Title: Caenorhabditis elegans lips-11 (LIPaSe related)

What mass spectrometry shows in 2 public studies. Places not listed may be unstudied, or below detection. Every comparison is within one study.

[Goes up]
  whole L1 larvae of Caenorhabditis elegans lin-52(n771) mutants | UV-B (60 mJ/cm2, 6 h) vs mock treatment | 6.4× (n=5)
  whole adult Caenorhabditis elegans worms fed E. coli HT115 | tif-1A RNAi vs control RNAi at adult day 12 | 22× (n=5)
  whole adult Caenorhabditis elegans worms fed E. coli HT115 | adult day 12 vs adult day 2, both control RNAi | 6.1× (n=5)